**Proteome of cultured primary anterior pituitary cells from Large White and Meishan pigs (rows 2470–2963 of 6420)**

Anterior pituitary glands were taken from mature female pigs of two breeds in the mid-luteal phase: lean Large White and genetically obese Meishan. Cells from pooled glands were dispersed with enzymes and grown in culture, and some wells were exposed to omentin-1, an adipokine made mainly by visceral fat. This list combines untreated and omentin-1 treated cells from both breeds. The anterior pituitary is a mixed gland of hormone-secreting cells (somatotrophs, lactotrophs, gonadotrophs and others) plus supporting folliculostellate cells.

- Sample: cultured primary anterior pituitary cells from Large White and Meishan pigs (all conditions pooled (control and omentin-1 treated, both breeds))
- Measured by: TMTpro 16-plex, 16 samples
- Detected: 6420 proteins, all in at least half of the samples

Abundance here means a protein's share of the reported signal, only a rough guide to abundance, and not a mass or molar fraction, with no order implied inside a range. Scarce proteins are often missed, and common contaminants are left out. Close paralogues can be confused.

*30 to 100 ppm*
Gene	Description
A0A8W4F753	Ig-like domain-containing protein
AACS	Acetoacetyl-CoA synthetase
ABCB6	ATP-binding cassette sub-family B member 6
ABCG2	Broad substrate specificity ATP-binding cassette transporter ABCG2
ACBD3	Acyl-CoA binding domain containing 3
ACOT13	Acyl-CoA thioesterase 13
ACOT8	palmitoyl-CoA hydrolase
ADAM8	ADAM metallopeptidase domain 8
ADIRF	Adiposis regulatory factor
ADRM1	ADRM1 26S proteasome ubiquitin receptor
AGPAT2	1-acyl-sn-glycerol-3-phosphate acyltransferase
AHCYL1	Adenosylhomocysteinase like 1
AK1	Adenylate kinase isoenzyme 1
ALG1	Chitobiosyldiphosphodolichol beta-mannosyltransferase isoform 1
ALG12	Mannosyltransferase
ALG5	dolichyl-phosphate beta-glucosyltransferase
ANP32A	Acidic leucine-rich nuclear phosphoprotein 32 family member
ANP32E	Acidic leucine-rich nuclear phosphoprotein 32 family member
APEH	Acylamino-acid-releasing enzyme
APPL1	Adaptor protein phosphotyrosine interaction PH domain and leucine zipper containing 1
APPL2	Adaptor protein, phosphotyrosine interacting with PH domain and leucine zipper 2
AQR	RNA helicase aquarius
ARF5	ADP-ribosylation factor
ARFGAP3	ADP-ribosylation factor GTPase-activating protein 3
ARHGAP5	Rho GTPase activating protein 5
ARL3	ADP-ribosylation factor-like protein 3
ARPC5L	Actin-related protein 2/3 complex subunit 5
ARPIN	Arpin
ASL	Argininosuccinate lyase
ASRGL1	Isoaspartyl peptidase/L-asparaginase
ATP13A3	Polyamine-transporting ATPase 13A3
ATP6V1F	V-type proton ATPase subunit F
ATP7A	P-type Cu(+) transporter
ATP8A1	Phospholipid-transporting ATPase
ATP9B	Phospholipid-transporting ATPase
AUP1	Lipid droplet-regulating VLDL assembly factor AUP1
B4GALNT1	Beta-1,4 N-acetylgalactosaminyltransferase
BAG5	BAG family molecular chaperone regulator 5
BCL9L	BCL9 like
BIRC6	Baculoviral IAP repeat containing 6
BLMH	Bleomycin hydrolase
BLTP1	Bridge-like lipid transfer protein family member 1
BMP1	Metalloendopeptidase
BMS1	BMS1 ribosome biosis factor
BPNT1	3(2),5-bisphosphate nucleotidase 1
BRD3	Bromodomain containing 3
BRIX1	Ribosome biogenesis protein BRX1 homolog
BRK1	BRICK1 subunit of SCAR/WAVE actin nucleating complex
BROX	BRO1 domain-containing protein BROX
BSPRY	B box and SPRY domain-containing protein isoform 2
CALCOCO2	Calcium-binding and coiled-coil domain-containing protein 2
CARD19	Caspase recruitment domain family member 19
CARM1	Histone-arginine methyltransferase CARM1
CARS2	cysteine--tRNA ligase
CASP3	Caspase-3
CASP6	Caspase-6
CBX5	Chromobox 5
CC2D1A	Coiled-coil and C2 domain containing 1A
CCDC124	Coiled-coil domain containing 124
CCPG1	Cell cycle progression 1
CDC42BPA	non-specific serine/threonine protein kinase
CDC73	Cell division cycle 73
CDK17	Cyclin dependent kinase 17
CDK6	Cyclin-dependent kinase 6
CELF1	CUGBP Elav-like family member 1
CERT1	Ceramide transfer protein
CETN2	Centrin 2
CGAS	Cyclic GMP-AMP synthase
CHD1	DNA helicase
CHERP	Calcium homeostasis endoplasmic reticulum protein
CHMP5	Charged multivesicular body protein 5
CIB1	Calcium and integrin-binding protein 1
CLPB	Caseinolytic mitochondrial matrix peptidase chaperone subunit B
CLPTM1L	Lipid scramblase CLPTM1L
CLTA	Clathrin light chain
CNNM3	Metal transporter
CNPY2	Canopy FGF signaling regulator 2
COG5	Conserved oligomeric Golgi complex subunit 5
COMMD10	COMM domain containing 10
COPS5	COP9 signalosome subunit 5
COQ7	5-demethoxyubiquinone hydroxylase, mitochondrial
COX7C	Cytochrome c oxidase subunit 7C, mitochondrial
CPSF7	Cleavage and polyadenylation specific factor 7
CRELD1	protein disulfide-isomerase
CRIP2	Cysteine-rich protein 2
CRNKL1	Crooked neck pre-mRNA splicing factor 1
CSGALNACT2	Hexosyltransferase
CSTF2	Cleavage stimulation factor subunit 2
CTNNBL1	Catenin beta like 1
CTR9	CTR9 homolog, Paf1/RNA polymerase II complex component
CTSK	Cathepsin K
CYB5R1	Cytochrome b5 reductase 1
CYBC1	Essential for reactive oxygen species protein
CYP4V2	Cytochrome P450 family 4 subfamily V member 2
CYP7B1	Cytochrome P450 family 7 subfamily B member 1
CYRIB	CYFIP related Rac1 interactor B
DAD1	Dolichyl-diphosphooligosaccharide--protein glycosyltransferase subunit DAD1
DAPK3	Death associated protein kinase 3
DBI	Acyl-CoA-binding protein
DCTN3	Dynactin subunit 3
DDRGK1	DDRGK domain-containing protein 1
DDT	D-dopachrome decarboxylase
DEGS1	Sphingolipid delta(4)-desaturase DES1
DENR	Density-regulated protein
DERA	deoxyribose-phosphate aldolase
DHRS11	Dehydrogenase/reductase 11
DIABLO	Direct IAP-binding protein with low pI
DIAPH2	Diaphanous related formin 2
DIMT1	rRNA adenine N(6)-methyltransferase
DIPK2A	Divergent protein kinase domain 2A
DLG5	Discs large MAGUK scaffold protein 5
DNAJB14	DnaJ homolog subfamily B member 14
DNAJC1	DnaJ heat shock protein family (Hsp40) member C1
DOP1B	DOP1 leucine zipper like protein B
DPP9	Dipeptidyl peptidase 9
DSTN	Destrin
DTNB	Dystrobrevin
DUT	Deoxyuridine 5-triphosphate nucleotidohydrolase
DYNLL1	Dynein light chain
EARS2	Probable glutamate--tRNA ligase, mitochondrial
EBNA1BP2	EBNA1 binding protein 2
ECHDC3	Enoyl-CoA hydratase domain-containing protein 3, mitochondrial
ECI1	Enoyl-CoA delta isomerase 1
EDC3	Enhancer of mRNA-decapping protein 3
EDC4	Enhancer of mRNA-decapping protein 4
EFNB1	Ephrin-B1
EIF1AY	Eukaryotic translation initiation factor 4C
EIF1B	Eukaryotic translation initiation factor 1b
EIF2AK2	Eukaryotic translation initiation factor 2 alpha kinase 2
EIF4A2	ATP-dependent RNA helicase
ELOC	Elongin-C
EML2	EMAP like 2
ERGIC2	Endoplasmic reticulum-Golgi intermediate compartment protein
ERGIC3	Endoplasmic reticulum-Golgi intermediate compartment protein
EXOC3	Exocyst complex component 3
EXOC4	Exocyst complex component Sec8
EXOC5	Exocyst complex component 5
EXOC6B	Exocyst complex component
FAAH	Fatty-acid amide hydrolase 1
FAM185A	Family with sequence similarity 185 member A
FAM210A	Protein FAM210A
FAM98B	Family with sequence similarity 98 member B
FGD6	FYVE, RhoGEF and PH domain containing 6
FIS1	Mitochondrial fission 1 protein
FKBP3	peptidylprolyl isomerase
FLRT3	Leucine-rich repeat transmembrane protein FLRT3
FNTA	Protein farnesyltransferase/geranylgeranyltransferase type-1 subunit alpha
FOCAD	Focadhesin
FOLR2	Folate binding protein
FRMD6	FERM domain containing 6
FSCN1	Fascin
FSTL1	Follistatin-related protein 1
FTL	Ferritin
GAB1	GRB2 associated binding protein 1
GAK	Cyclin G associated kinase
GALM	Galactose mutarotase
GALNT12	Polypeptide N-acetylgalactosaminyltransferase
GATM	Glycine amidinotransferase, mitochondrial
GBP1	Guanylate binding protein 1
GCLC	Glutamate--cysteine ligase
GCLM	GCS light chain
GGA1	ADP-ribosylation factor-binding protein GGA1 isoform 1
GGCX	Gamma-glutamyl carboxylase
GLIPR2	GLI pathosis related 2
GLO1	Lactoylglutathione lyase
GMDS	GDP-mannose 4,6-dehydratase
GNPTG	N-acetylglucosamine-1-phosphate transferase subunit gamma
GOLGA2	Golgin subfamily A conserved domain-containing protein
GOSR1	Golgi SNAP receptor complex member 1
GPAA1	Glycosylphosphatidylinositol anchor attachment 1
GPC1	Glypican-1
GRIPAP1	GRIP1 associated protein 1
GTPBP3	GTP binding protein 3, mitochondrial
GTPBP8	GTP-binding protein 8
GUK1	Guanylate kinase
HAL	Histidine ammonia-lyase
HERC2	HECT-type E3 ubiquitin transferase
HID1	HID1 domain containing
HIP1	Huntingtin interacting protein 1
HMGN1	High mobility group nucleosome binding domain 1
HNRNPH1	Heteroous nuclear ribonucleoprotein H1
HNRNPUL1	Heteroous nuclear ribonucleoprotein U like 1
HOMER3	Homer protein homolog 3 isoform X1
HTATSF1	HIV-1 Tat specific factor 1
IFIT5	Interferon induced protein with tetratricopeptide repeats 5
IGBP1	Immunoglobulin binding protein 1
IGFBP7	Insulin like growth factor binding protein 7
IKBKB	IkappaB kinase
INPP5A	inositol-polyphosphate 5-phosphatase
ISOC2	Isochorismatase domain-containing protein 2
ISYNA1	Inositol-3-phosphate synthase 1
ITFG1	Integrin alpha FG-GAP repeat containing 1
ITM2C	Integral membrane protein 2C
ITPA	Inosine triphosphate pyrophosphatase
ITSN2	Intersectin 2
IWS1	Interacts with SUPT6H, CTD assembly factor 1
K7GS22	ATP synthase F1 subunit epsilon
KDSR	3-dehydrosphinganine reductase
KIF13B	Kinesin family member 13B
KIF4A	Chromosome-associated kinesin KIF4A
KLC2	Kinesin light chain 2
KLC4	Kinesin light chain
KRAS	small monomeric GTPase
LANCL2	LanC like 2
LAS1L	LAS1 like ribosome biosis factor
LGALS3BP	Galectin-3-binding protein
LGMN	Legumain
LIG1	DNA ligase
LIG3	DNA ligase
LLGL1	LLGL scribble cell polarity complex component 1
LMF1	Lipase maturation factor
LNPK	Endoplasmic reticulum junction formation protein lunapark
LOC100158003	Tubulin alpha chain
LOC100158115	Acyl-coenzyme A thioesterase 4
LOC106504547	Serpin domain-containing protein
LOC110256000	Amine oxidase
LOC110259265	Uncharacterized protein
LRCH3	Leucine rich repeats and calponin homology domain containing 3
LYRM1	LYR motif containing 1
LZIC	Leucine zipper and CTNNBIP1 domain containing
MAP1S	Microtubule associated protein 1S
MAP2K3	mitogen-activated protein kinase kinase
MAPK14	Mitogen-activated protein kinase 14
MAPK8	Stress-activated protein kinase JNK
MARK2	non-specific serine/threonine protein kinase
MAT2B	Methionine adenosyltransferase 2 subunit beta
MBTPS1	Membrane bound transcription factor peptidase, site 1
MCAT	Malonyl-CoA-acyl carrier protein transacylase
METAP2	Methionine aminopeptidase 2
MFF	Mitochondrial fission factor
MGAT4A	Alpha-1,3-mannosyl-glycoprotein 4-beta-N-acetylglucosaminyltransferase A
MGAT4B	Alpha-1,3-mannosyl-glycoprotein 4-beta-N-acetylglucosaminyltransferase B
MGME1	Mitochondrial genome maintenance exonuclease 1
MGST3	Microsomal glutathione S-transferase 3
MKI67	Marker of proliferation Ki-67
MMGT1	Membrane magnesium transporter
MOSPD2	Motile sperm domain containing 2
MPP7	MAGUK p55 subfamily member 7
MROH1	Maestro heat like repeat family member 1
MRPL16	Large ribosomal subunit protein uL16m
MRPL23	Large ribosomal subunit protein uL23m
MRPL42	Large ribosomal subunit protein mL42
MRPL43	Large ribosomal subunit protein mL43
MRPL54	Large ribosomal subunit protein mL54
MRPS11	Mitochondrial ribosomal protein S11
MRPS14	Mitochondrial ribosomal protein S14
MRPS17	28S ribosomal protein S17, mitochondrial
MRPS18B	Small ribosomal subunit protein mS40
MT-ATP6	ATP synthase F(0) complex subunit a
MT-ATP8	ATP synthase F(0) complex subunit 8
MTIF3	Mitochondrial translational initiation factor 3
MTX3	Metaxin
MYEF2	Myelin expression factor 2
MYG1	MYG1 exonuclease
MYL1	Myosin light chain 1/3, skeletal muscle isoform
MYL9	Myosin regulatory light polypeptide 9
NAA10	N-terminal amino-acid N(alpha)-acetyltransferase NatA
NAA25	N-alpha-acetyltransferase 25, NatB auxiliary subunit
NAA50	N-alpha-acetyltransferase 50
NANS	N-acetylneuraminate synthase
NDE1	NudE neurodevelopment protein 1
NDST2	[heparan sulfate]-glucosamine N-sulfotransferase
NDUFA2	NADH dehydrogenase [ubiquinone] 1 alpha subcomplex subunit 2
NDUFB3	NADH dehydrogenase [ubiquinone] 1 beta subcomplex subunit 3
NDUFS4	NADH dehydrogenase [ubiquinone] iron-sulfur protein 4, mitochondrial
NEDD4	HECT-type E3 ubiquitin transferase
NELFB	Negative elongation factor complex member B
NFIA	Nuclear factor 1
NGLY1	Peptide-N(4)-(N-acetyl-beta-glucosaminyl)asparagine amidase
NOL11	Nucleolar protein 11
NPLOC4	NPL4 homolog, ubiquitin recognition factor
NRDC	Nardilysin convertase
NT5C2	Cytosolic purine 5-nucleotidase
NUB1	Negative regulator of ubiquitin like proteins 1
NUDCD3	NudC domain containing 3
NUDT21	Cleavage and polyadenylation specificity factor subunit 5
NUP107	Nuclear pore complex protein
NUP153	Nuclear pore complex protein Nup153 isoform X1
NUP50	Nucleoporin 50
NUP62	Nucleoporin 62
NXF1	Nuclear RNA export factor 1
OPLAH	5-oxoprolinase, ATP-hydrolysing
ORM1	Lipocalin/cytosolic fatty-acid binding domain-containing protein
OSBPL3	Oxysterol-binding protein
OSBPL8	Oxysterol-binding protein
OXSM	beta-ketoacyl-[acyl-carrier-protein] synthase I
P3H3	procollagen-proline 3-dioxygenase
PAF1	RNA polymerase II-associated factor 1 homolog
PAICS	PurE domain-containing protein
PANK1	Pantothenate kinase 1
PARP4	Poly [ADP-ribose] polymerase
PBDC1	Polysaccharide biosynthesis domain containing 1
PBK	Lymphokine-activated killer T-cell-originated protein kinase isoform X1
PCM1	Pericentriolar material 1
PCOLCE	Procollagen C-endopeptidase enhancer
PDCD10	Programmed cell death 10
PDCD5	Programmed cell death 5
PDS5B	PDS5 cohesin associated factor B
PEAK1	Pseudopodium enriched atypical kinase 1
PECAM1	Platelet endothelial cell adhesion molecule
PEDS1	Plasmanylethanolamine desaturase 1
PELO	Protein pelota homolog
PEX19	Peroxisomal biogenesis factor 19
PFDN1	Prefoldin subunit 1
PFDN6	Prefoldin subunit 6
PGM3	Phosphoacetylglucosamine mutase
PHPT1	14 kDa phosphohistidine phosphatase
PI4K2B	Phosphatidylinositol 4-kinase type 2
PIGO	GPI ethanolamine phosphate transferase 3
PIK3C2A	Phosphatidylinositol-4-phosphate 3-kinase catalytic subunit type 2 alpha
PITPNA	Phosphatidylinositol transfer protein alpha isoform
PLCD3	Phosphoinositide phospholipase C
PLD3	5-3 exonuclease PLD3
PLEKHA5	Pleckstrin homology domain containing A5
PLEKHA7	Pleckstrin homology domain containing A7
PLIN3	Perilipin-3
PLXNB1	Plexin B1
PM20D1	Peptidase M20 dimerisation domain-containing protein
PODXL	Podocalyxin
POFUT1	GDP-fucose protein O-fucosyltransferase 1
POLD1	DNA polymerase
POLDIP3	DNA polymerase delta interacting protein 3
POLR2H	DNA-directed RNA polymerases I, II, and III subunit RPABC3
PPFIA1	PTPRF interacting protein alpha 1
PPIF	Peptidyl-prolyl cis-trans isomerase
PPME1	Protein phosphatase methylesterase 1
PPP1R2	Protein phosphatase inhibitor 2
PPP1R21	Protein phosphatase 1 regulatory subunit 21
PPP1R9B	Protein phosphatase 1 regulatory subunit 9B
PPP4R1	Protein phosphatase 4 regulatory subunit 1
PPP6R1	Protein phosphatase 6 regulatory subunit 1
PPP6R3	Protein phosphatase 6 regulatory subunit 3
PRC1	Protein regulator of cytokinesis 1
PRIM2	DNA primase large subunit
PRKAB1	5-AMP-activated protein kinase subunit beta-1
PRKCA	Protein kinase C
PRMT5	Protein arginine N-methyltransferase 5
PROSER2	Proline and serine rich 2
PRPS1	ribose-phosphate diphosphokinase
PRPSAP2	Phosphoribosyl pyrophosphate synthase-associated protein 2
PRRC2A	Proline rich coiled-coil 2A
PRRC2B	Proline rich coiled-coil 2B
PRSS8	Serine protease 8
PSEN1	Presenilin
PSMD8	26S proteasome non-ATPase regulatory subunit 8
PSMD9	26S proteasome non-ATPase regulatory subunit 9
PSME2	Proteasome activator complex subunit 2
PTPN1	Tyrosine-protein phosphatase non-receptor type
PTPN12	protein-tyrosine-phosphatase
PUM1	Pumilio homolog 1
PURB	Purine rich element binding protein B
QSOX1	Sulfhydryl oxidase
RAB2B	RAB2B, member RAS onco family
RAB31	RAB31, member RAS onco family
RAB3D	Ras-related protein Rab-3
RAB3GAP1	Rab3 GTPase-activating protein catalytic subunit
RAB5A	Ras-related protein Rab-5A
RAPH1	Ras association (RalGDS/AF-6) and pleckstrin homology domains 1
RBM4B	RNA-binding protein 4B
RBPMS	RNA binding protein, mRNA processing factor
RCC1	Regulator of chromosome condensation 1
RER1	Protein RER1
RFC2	Replication factor C subunit 2
RFC4	Replication factor C subunit 4
RFC5	Replication factor C subunit 5
RHBDF2	Inactive rhomboid protein
RHPN2	Rhophilin Rho GTPase binding protein 2
RIGI	Antiviral innate immune response receptor RIG-I
RIPK1	Receptor interacting serine/threonine kinase 1
RIPOR1	RHO family interacting cell polarization regulator 1
RO60	Ro60, Y RNA binding protein
ROMO1	Reactive oxygen species modulator 1
RPA3	Replication protein A3
RPL27A	Large ribosomal subunit protein uL15
RPRD1B	Regulation of nuclear pre-mRNA domain-containing protein
RPS20	Small ribosomal subunit protein uS10
RPS25	40S ribosomal protein S25
RPS5	Ribosomal protein S5
RPS6KA1	Ribosomal protein S6 kinase
RRS1	Ribosome biogenesis regulatory protein
RTN1	Reticulon
S100A8	Protein S100
SCAMP1	Secretory carrier-associated membrane protein 1
SDC1	Syndecan
SDF2	Stromal cell-derived factor 2
SDHAF4	Succinate dehydrogenase assembly factor 4, mitochondrial
SEC13	Protein SEC13 homolog
SEC24D	SEC24 homolog D, COPII coat complex component
SEC61B	Protein transport protein Sec61 subunit beta
SEPTIN8	Septin
SH3BGRL	SH3 domain-binding glutamic acid-rich-like protein
SIL1	Nucleotide exchange factor SIL1
SIRT3	Sirtuin 3
SLC16A3	Solute carrier family 16 member 3
SLC1A1	Amino acid transporter
SLC20A2	Phosphate transporter
SLC25A32	Solute carrier family 25 member 32
SLC38A5	Sodium-coupled neutral amino acid transporter 5
SMAP2	Small ArfGAP2
SMARCE1	SWI/SNF related, matrix associated, actin dependent regulator of chromatin, subfamily e, member 1
SMS	Spermine synthase
SNAP25	Multifunctional fusion protein
SNRPA	U1 small nuclear ribonucleoprotein A
SNTB2	Syntrophin beta 2
SNX4	Sorting nexin-4
SON	SON DNA and RNA binding protein
SPARC	SPARC
SPECC1	Sperm antigen with calponin homology and coiled-coil domains 1
SPPL2B	Signal peptide peptidase like 2B
SRC	Tyrosine-protein kinase
SREK1	Splicing regulatory glutamic acid and lysine rich protein 1
SRM	Spermidine synthase
SRP54	Signal recognition particle 54 kDa protein
SRPK1	non-specific serine/threonine protein kinase
SRRM1	Serine and arginine repetitive matrix 1
SRSF4	Serine and arginine rich splicing factor 4
ST7	Suppressor of tumorigenicity 7 protein
STAM	Signal transducing adaptor molecule
STUB1	STIP1 homology and U-box containing protein 1
STX12	Syntaxin 12
STX18	Syntaxin-18
STX7	Syntaxin-7
STX8	Syntaxin 8
SUCO	SUN domain containing ossification factor
SUMF1	Sulfatase modifying factor 1
SYNPO	Synaptopodin
SYT5	Synaptotagmin 5
TACO1	Translational activator of cytochrome c oxidase I
TAOK1	non-specific serine/threonine protein kinase
TBC1D13	TBC1 domain family member 13
TBL3	Transducin beta like 3
THNSL1	Threonine synthase-like 1
THY1	Thy-1 membrane glycoprotein
THYN1	Thymocyte nuclear protein 1
TIAL1	TIA1 cytotoxic granule associated RNA binding protein like 1
TIMM13	Mitochondrial import inner membrane translocase subunit
TIMM17A	Mitochondrial import inner membrane translocase subunit TIM17
TIMM17B	Mitochondrial import inner membrane translocase subunit TIM17
TIMM8A	Mitochondrial import inner membrane translocase subunit
TIMM9	Mitochondrial import inner membrane translocase subunit
TMEM126A	Transmembrane protein 126A
TMEM181	Transmembrane protein 181
TMEM59	Transmembrane protein 59
TMEM63B	Transmembrane protein 63B
TMF1	TATA element modulatory factor 1
TNFRSF6	FAS-associated death domain protein
TNPO3	Transportin 3
TOLLIP	Toll interacting protein
TOMM40L	Translocase of outer mitochondrial membrane 40 like
TP53BP1	Tumor protein p53 binding protein 1
TPCN1	Two pore calcium channel protein 1 isoform X1
TRAPPC3	Trafficking protein particle complex subunit
TRAPPC8	Trafficking protein particle complex 8
TRIOBP	PH domain-containing protein
TRIP13	Pachytene checkpoint protein 2 homolog
TRMT112	Multifunctional methyltransferase subunit TRM112-like protein
TRMT5	tRNA (guanine(37)-N1)-methyltransferase
TRMU	Mitochondrial tRNA-specific 2-thiouridylase 1
TSN	Translin
TSPAN6	Tetraspanin
TWF1	Twinfilin-1
U2SURP	U2 snRNP associated SURP domain containing
UACA	Uveal autoantigen with coiled-coil domains and ankyrin repeats
UBE2I	UBC core domain-containing protein
UBE2M	Ubiquitin conjugating enzyme E2 M
UBE3C	HECT-type E3 ubiquitin transferase
UBXN4	UBX domain-containing protein 4
UCHL1	Ubiquitin carboxyl-terminal hydrolase isozyme L1
UNC93B1	Unc-93 homolog B1, TLR signaling regulator
USP8	Ubiquitin carboxyl-terminal hydrolase 8 isoform a
VAMP5	Vesicle associated membrane protein 5
VMA21	Vacuolar ATPase assembly factor VMA21
VNN1	Pantetheinase
VPS28	Vacuolar protein sorting-associated protein 28 homolog
VPS29	Vacuolar protein sorting-associated protein 29
VPS33A	Vacuolar protein sorting-associated protein 33A
VPS37B	VPS37B subunit of ESCRT-I
VPS37C	VPS37C subunit of ESCRT-I
VPS4A	vesicle-fusing ATPase
VPS8	VPS8 subunit of CORVET complex
VRK1	non-specific serine/threonine protein kinase
WBP2	WW domain binding protein 2
WDR6	tRNA (34-2-O)-methyltransferase regulator WDR6
WDR75	WD repeat domain 75
WLS	Protein wntless homolog isoform X1
WNK1	Serine/threonine-protein kinase WNK1
XPNPEP3	X-prolyl aminopeptidase 3
XPR1	Solute carrier family 53 member 1
YAP1	Yes1 associated transcriptional regulator
YBX3	Y-box binding protein 3
ZC3HAV1	Zinc finger CCCH-type antiviral protein 1 isoform 1
ZDHHC20	Palmitoyltransferase
ZNF384	Zinc finger protein 384
ZNFX1	Zinc finger NFX1-type containing 1